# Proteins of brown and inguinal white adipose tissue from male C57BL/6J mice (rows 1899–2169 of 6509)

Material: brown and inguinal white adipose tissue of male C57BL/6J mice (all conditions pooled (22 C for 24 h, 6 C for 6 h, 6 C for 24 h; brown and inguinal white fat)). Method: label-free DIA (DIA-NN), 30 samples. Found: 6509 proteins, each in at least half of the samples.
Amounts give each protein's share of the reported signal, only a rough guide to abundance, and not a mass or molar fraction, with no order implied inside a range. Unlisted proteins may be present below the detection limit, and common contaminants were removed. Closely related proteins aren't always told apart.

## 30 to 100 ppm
* Acyl-CoA-binding domain-containing protein 5 (Acbd5)
* Disintegrin and metalloproteinase domain-containing protein 10 (Adam10)
* Gamma-adducin (Add3)
* ADP-ribosylhydrolase ARH3 (Adprs)
* Beta-3 adrenergic receptor (Adrb3)
* A-kinase anchor protein 12 (Akap12)
* Aldehyde dehydrogenase family 3 member A2 (Aldh3a2)
* N-acetylglucosamine-6-phosphate deacetylase (Amdhd2)
* AMP deaminase 3 (Ampd3)
* Ankyrin-1 (Ank1)
* Ankyrin repeat domain-containing protein 17 (Ankrd17)
* Ankyrin repeat domain-containing protein 46 (Ankrd46)
* AP-1 complex subunit sigma-1A (Ap1s1)
* AP-2 complex subunit alpha-1 (Ap2a1)
* AP-3 complex subunit mu-1 (Ap3m1)
* AP-3 complex subunit sigma-1 (Ap3s1)
* ADP-ribosylation factor-like protein 3 (Arl3)
* Actin-related protein 2/3 complex subunit 5-like protein (Arpc5l)
* Beta-arrestin-1 (Arrb1)
* Acid ceramidase (Asah1)
* Outer mitochondrial transmembrane helix translocase (Atad1)
* Atlastin-2 (Atl2)
* Plasma membrane calcium-transporting ATPase 1 (Atp2b1)
* V-type proton ATPase subunit d 1 (Atp6v0d1)
* V-type proton ATPase subunit C 1 (Atp6v1c1)
* V-type proton ATPase subunit D (Atp6v1d)
* Bromodomain adjacent to zinc finger domain protein 2A (Baz2a)
* Bone marrow stromal antigen 2 (Bst2)
* Mitotic checkpoint protein BUB3 (Bub3)
* Complement component 1 Q subcomponent-binding protein, mitochondrial (C1qbp)
* Complement component C8 beta chain (C8b)
* Complement component C9 (C9)
* Carbonic anhydrase 13 (Ca13)
* Caldesmon 1 (Cald1)
* Calmodulin-regulated spectrin-associated protein 2 (Camsap2)
* Probable cysteine--tRNA ligase, mitochondrial (Cars2)
* CD151 antigen (Cd151)
* Antigen-presenting glycoprotein CD1d1 (Cd1d1)
* ADP-ribosyl cyclase/cyclic ADP-ribose hydrolase 1 (Cd38)
* Macrosialin (Cd68)
* Choline/ethanolaminephosphotransferase 1 (Cept1)
* Cysteine and histidine-rich domain-containing protein 1 (Chordc1)
* Lipid transferase CIDEC (Cidec)
* CDGSH iron-sulfur domain-containing protein 2 (Cisd2)
* Clathrin interactor 1 (Clint1)
* CAP-Gly domain-containing linker protein 1 (Clip1)
* Coenzyme Q-binding protein COQ10 homolog B, mitochondrial (Coq10b)
* Cytochrome c oxidase assembly protein COX20, mitochondrial (Cox20)
* Crk-like protein (Crkl)
* Quinone oxidoreductase-like protein 2 (Cryzl2)
* Catenin beta-1 (Ctnnb1)
* Pro-cathepsin H (Ctsh)
* Cullin-5 (Cul5)
* Cytochrome P450 20A1 (Cyp20a1)
* Dynactin subunit 4 (Dctn4)
* ATP-dependent RNA helicase DDX19A (Ddx19a)
* Nucleolar RNA helicase 2 (Ddx21)
* DExD/H box helicase 60 (Ddx60)
* DENN domain-containing protein 5A (Dennd5a)
* Density-regulated protein (Denr)
* Dihydroorotate dehydrogenase (quinone), mitochondrial (Dhodh)
* Protein diaphanous homolog 1 (Diaph1)
* DnaJ homolog subfamily B member 11 (Dnajb11)
* DnaJ homolog subfamily C member 15 (Dnajc15)
* DnaJ homolog subfamily C member 3 (Dnajc3)
* Dedicator of cytokinesis protein 9 (Dock9)
* Dipeptidyl peptidase 4 (Dpp4)
* Dysferlin (Dysf)
* Endothelial differentiation-related factor 1 (Edf1)
* Epidermal growth factor receptor (Egfr)
* EH domain-containing protein 3 (Ehd3)
* Translation initiation factor eIF2B subunit delta (Eif2b4)
* Eukaryotic translation initiation factor 3 subunit I (Eif3i)
* ER membrane protein complex subunit 2 (Emc2)
* ER membrane protein complex subunit 3 (Emc3)
* Endonuclease domain-containing 1 protein (Endod1)
* Extended synaptotagmin-2 (Esyt2)
* RNA-binding protein EWS (Ewsr1)
* Exosome complex component 10 (Exosc10)
* Coagulation factor X (F10)
* Constitutive coactivator of PPAR-gamma-like protein 1 (FAM120A)
* Mitochondrial fission 1 protein (Fis1)
* Peptidyl-prolyl cis-trans isomerase FKBP3 (Fkbp3)
* Protein FMC1 homolog (Fmc1)
* Far upstream element (FUSE) binding protein 3 (Fubp3)
* Large ribosomal subunit protein mL64 (Gadd45gip1)
* Guanidinoacetate N-methyltransferase (Gamt)
* H/ACA ribonucleoprotein complex subunit 1 (Gar1)
* Guanylate-binding protein 2 (Gbp2)
* Glutamate--cysteine ligase regulatory subunit (Gclm)
* Ribosome-releasing factor 2, mitochondrial (Gfm2)
* GDP-L-fucose synthase (Gfus)
* Glutaminase kidney isoform, mitochondrial (Gls)
* Mannose-1-phosphate guanylyltransferase catalytic subunit beta (Gmppb)
* Golgi SNAP receptor complex member 1 (Gosr1)
* Glycerol-3-phosphate acyltransferase 3 (Gpat3)
* Gephyrin (Gphn)
* Glutathione synthetase (Gss)
* guanylate cyclase (Gucy1a2)
* Histone deacetylase 7 (Hdac7)
* Adenosine 5'-monophosphoramidase HINT3 (Hint3)
* Heterogeneous nuclear ribonucleoprotein A0 (Hnrnpa0)
* RRM domain-containing protein (Hnrnpr)
* Heat shock protein 105 kDa (Hsph1)
* Interferon-induced 35 kDa protein homolog (Ifi35)
* Insulin-like growth factor-binding protein 7 (Igfbp7)
* Immunoglobulin kappa constant (Igkc)
* Igk protein (Igkv10-96)
* Immunity-related GTPase family M protein 3 (Igtp)
* Interferon-inducible GTPase 1 (Iigp1)
* Inosine-5'-monophosphate dehydrogenase 1 (Impdh1)
* Inositol polyphosphate-5-phosphatase A (Inpp5a)
* Insulin receptor (Insr)
* IQ motif and SEC7 domain-containing protein 1 (Iqsec1)
* Probable E3 ubiquitin-protein ligase IRF2BPL (Irf2bpl)
* Iron-sulfur cluster assembly 1 homolog, mitochondrial (Isca1)
* Isochorismatase domain-containing protein 2B (Isoc2b)
* Kinesin family member 13B (Kif13b)
* Plasma kallikrein (Klkb1)
* Glutathione S-transferase LANCL1 (Lancl1)
* La-related protein 4 (Larp4)
* Leucine--tRNA ligase, cytoplasmic (Lars1)
* Galectin-9 (Lgals9)
* Protein lin-7 homolog C (Lin7c)
* Lysosomal acid lipase/cholesteryl ester hydrolase (Lipa)
* Lon protease homolog 2, peroxisomal (Lonp2)
* Leucine-rich repeat-containing protein 47 (Lrrc47)
* Microtubule-actin cross-linking factor 1, isoforms 1/2/3/4 (Macf1)
* Epididymis-specific alpha-mannosidase (Man2b2)
* Matrin-3 (Matr3)
* Mitochondrial calcium uniporter regulator 1 (Mcur1)
* Mitochondrial intermediate peptidase (Mipep)
* Protein MIX23 (Mix23)
* Mannose-6-phosphate isomerase (Mpi)
* 3-mercaptopyruvate sulfurtransferase (Mpst)
* Large ribosomal subunit protein bL12m (Mrpl12)
* Large ribosomal subunit protein uL13m (Mrpl13)
* Large ribosomal subunit protein uL18m (Mrpl18)
* Large ribosomal subunit protein bL33m (Mrpl33)
* Large ribosomal subunit protein mL39 (Mrpl39)
* Large ribosomal subunit protein mL41 (Mrpl41)
* Large ribosomal subunit protein mL55 (Mrpl55)
* Large ribosomal subunit protein bL9m (Mrpl9)
* Small ribosomal subunit protein uS15m (Mrps15)
* Small ribosomal subunit protein uS2m (Mrps2)
* Small ribosomal subunit protein mS25 (Mrps25)
* Small ribosomal subunit protein mS27 (Mrps27)
* Small ribosomal subunit protein mS35 (Mrps35)
* Small ribosomal subunit protein bS6m (Mrps6)
* Unconventional myosin-Id (Myo1d)
* Myoferlin (Myof)
* NEDD8-activating enzyme E1 regulatory subunit (Nae1)
* Alpha-N-acetylgalactosaminidase (Naga)
* N-acetylneuraminate-9-phosphate synthase (Nans)
* Nck-associated protein 1 (Nckap1)
* BOS complex subunit NCLN (Ncln)
* Protein NDRG1 (Ndrg1)
* Ubiquitin-like protein NEDD8 (Nedd8)
* Neurofilament heavy polypeptide (Nefh)
* Protein NipSnap homolog 1 (Nipsnap1)
* Protein NipSnap homolog 3B (Nipsnap3b)
* NLR family member X1 (Nlrx1)
* NmrA-like family domain-containing protein 1 (Nmral1)
* Nicotinamide N-methyltransferase (Nnmt)
* Nucleolar protein 56 (Nop56)
* NPC intracellular cholesterol transporter 2 (Npc2)
* NAD(P)H pyrophosphatase NUDT13, mitochondrial (Nudt13)
* Diphosphoinositol polyphosphate phosphohydrolase 1 (Nudt3)
* Optic atrophy 3 protein homolog (Opa3)
* ORM1-like protein 3 (Ormdl3)
* Mitochondrial inner membrane protein OXA1L (Oxa1l)
* Serine/threonine-protein kinase OSR1 (Oxsr1)
* Peroxisomal N(1)-acetyl-spermine/spermidine oxidase (Paox)
* Presenilin-associated rhomboid-like protein, mitochondrial (Parl)
* Beta-parvin (Parvb)
* Procollagen C-endopeptidase enhancer 1 (Pcolce)
* Programmed cell death protein 10 (Pdcd10)
* PDZ and LIM domain protein 1 (Pdlim1)
* [Pyruvate dehydrogenase [acetyl-transferring]]-phosphatase 2, mitochondrial (Pdp2)
* Peroxisomal membrane protein PEX14 (Pex14)
* Peroxisomal biogenesis factor 19 (Pex19)
* Phosphoribosylformylglycinamidine synthase (Pfas)
* 6-phosphofructo-2-kinase/fructose-2,6-bisphosphatase 1 (Pfkfb1)
* Geranylgeranyl transferase type-1 subunit beta (Pggt1b)
* Phosphorylase b kinase regulatory subunit beta (Phkb)
* PITH domain-containing protein 1 (Pithd1)
* 1-phosphatidylinositol 4,5-bisphosphate phosphodiesterase eta-1 (Plch1)
* Perilipin-3 (Plin3)
* Podocalyxin (Podxl)
* Peptidyl-prolyl cis-trans isomerase C (Ppic)
* Protein phosphatase inhibitor 2 (Ppp1r2)
* Serine/threonine-protein phosphatase 2A 56 kDa regulatory subunit gamma isoform (Ppp2r5c)
* Serine/threonine-protein phosphatase 5 (Ppp5c)
* Prolyl endopeptidase (Prep)
* Protein tyrosine phosphatase type IVA 1 (Ptp4a1)
* Tyrosine-protein phosphatase non-receptor type 1 (Ptpn1)
* Peroxisomal membrane protein 4 (Pxmp4)
* UPF0598 protein C8orf82 homolog (Q8VE95)
* Ras-related protein Rab-8B (Rab8b)
* Rap1 GTPase-GDP dissociation stimulator 1 (Rap1gds1)
* RNA-binding protein 14 (Rbm14)
* RNA-binding protein 8A (Rbm8a)
* Regulator of chromosome condensation (Rcc1)
* Rho-related GTP-binding protein RhoG (Rhog)
* Ribose-5-phosphate isomerase (Rpia)
* Ribosomal protein S6 kinase beta-1 (Rps6kb1)
* RNA 3'-terminal phosphate cyclase (RtcA)
* NAD(P)H oxidoreductase RTN4IP1, mitochondrial (Rtn4ip1)
* SUMO-activating enzyme subunit 1 (Sae1)
* SAP domain-containing ribonucleoprotein (Sarnp)
* Secretory carrier-associated membrane protein 1 (Scamp1)
* Scavenger receptor class B member 1 (Scarb1)
* Protein transport protein Sec23A (Sec23a)
* Thioredoxin reductase-like selenoprotein T (Selenot)
* Septin-4 (Septin4)
* Corticosteroid-binding globulin (Serpina6)
* Leukocyte elastase inhibitor A (Serpinb1a)
* Leukocyte elastase inhibitor (Serpinb9)
* Actin-histidine N-methyltransferase (Setd3)
* SH3 domain-containing kinase-binding protein 1 (Sh3kbp1)
* Serine hydroxymethyltransferase, mitochondrial (Shmt2)
* NAD-dependent protein deacylase sirtuin-5, mitochondrial (Sirt5)
* Long-chain fatty acid transport protein 2 (Slc27a2)
* Sodium-dependent noradrenaline transporter (Slc6a2)
* Stromal membrane-associated protein 1 (Smap1)
* Alpha-synuclein (Snca)
* U2 small nuclear ribonucleoprotein A' (Snrpa1)
* Sorting nexin-27 (Snx27)
* Sorting nexin-9 (Snx9)
* Vinexin (Sorbs3)
* Spectrin beta chain, erythrocytic (Sptb)
* Sushi-repeat-containing protein SRPX (Srpx)
* Lupus La protein homolog (Ssb)
* Signal transducer and activator of transcription 3 (Stat3)
* Syntaxin-6 (Stx6)
* Small ubiquitin-related modifier 1 (Sumo1)
* Synaptophysin-like protein 1 (Sypl1)
* Antigen peptide transporter 1 (Tap1)
* FAST kinase domain-containing protein 4 (Tbrg4)
* Tectonin beta-propeller repeat-containing protein 1 (Tecpr1)
* Mitochondrial import inner membrane translocase subunit Tim29 (Timm29)
* Mitochondrial import inner membrane translocase subunit Tim9 (Timm9)
* Transmembrane 9 superfamily member 2 (Tm9sf2)
* Transmembrane protein 160 (Tmem160)
* Cell cycle control protein 50A (Tmem30a)
* Protein O-mannosyl-transferase TMTC3 (Tmtc3)
* Thioredoxin-related transmembrane protein 2 (Tmx2)
* Protein disulfide-isomerase TMX3 (Tmx3)
* Mitochondrial import receptor subunit TOM40B (Tomm40l)
* Tubulin polymerization-promoting protein (Tppp)
* Tubulin polymerization-promoting protein family member 3 (Tppp3)
* Trafficking protein particle complex subunit 5 (Trappc5)
* Mitochondrial tRNA-specific 2-thiouridylase 1 (Trmu)
* Thioredoxin domain-containing protein 12 (Txndc12)
* UDP-N-acetylhexosamine pyrophosphorylase-like protein 1 (Uap1l1)
* Ubiquitin-conjugating enzyme E2 L3 (Ube2l3)
* Ubiquitin-protein ligase E3A (Ube3a)
* E3 ubiquitin-protein ligase UBR4 (Ubr4)
* UBX domain-containing protein 1 (Ubxn1)
* Ubiquitin carboxyl-terminal hydrolase isozyme L5 (Uchl5)
* Ubiquitin recognition factor in ER-associated degradation protein 1 (Ufd1)
* E3 UFM1-protein ligase 1 (Ufl1)
* Regulator of nonsense transcripts 1 (Upf1)
* Ubiquitin carboxyl-terminal hydrolase 7 (Usp7)
* Synaptic vesicle membrane protein VAT-1 homolog-like (Vat1l)
* Vesicle transport through interaction with t-SNAREs homolog 1B (Vti1b)
* Actin-binding protein WASF2 (Wasf2)
* WD repeat domain phosphoinositide-interacting protein 2 (Wipi2)
* Tyrosine--tRNA ligase, cytoplasmic (Yars1)
* CAAX prenyl protease 1 homolog (Zmpste24)
* Zyxin (Zyx)